== STR7 (Rhodanese-like domain-containing protein 7) in Arabidopsis thaliana [Q1JPN0] ==

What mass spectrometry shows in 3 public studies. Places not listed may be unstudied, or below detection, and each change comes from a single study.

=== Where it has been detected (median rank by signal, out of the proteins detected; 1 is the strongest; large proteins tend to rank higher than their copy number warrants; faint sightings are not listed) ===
- seedling  rank 3000 of 6800 (1 study)
- whole plant  rank 6900 of 10000 (1 study)

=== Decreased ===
- carbon starvation vs control with carbon, in atg8 nine-gene mutant, in Arabidopsis thaliana plants: 3.1-fold (n=4)